Zea mays B6TXR8 Phosphoserine aminotransferase

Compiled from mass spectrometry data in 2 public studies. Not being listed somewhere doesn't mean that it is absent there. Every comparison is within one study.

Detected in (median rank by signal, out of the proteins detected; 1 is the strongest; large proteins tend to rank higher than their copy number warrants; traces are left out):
• callus	#360 of 1400 (1 study)
• embryo	#680 of 1700 (1 study)
• root	#2300 of 5200 (1 study)

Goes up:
• callus induced from immature embryo (one month) vs immature embryo, in callus induced in culture from immature zygotic embryos of maize Tuxpeño VS-535 vs immature zygotic embryos of maize Tuxpeño VS-535: 2.4× (n=3)
• callus induced from mature embryo (one month) vs mature embryo, in callus induced in culture from mature zygotic embryos of maize Tuxpeño VS-535 vs mature zygotic embryos of maize Tuxpeño VS-535: 2.9× (n=3)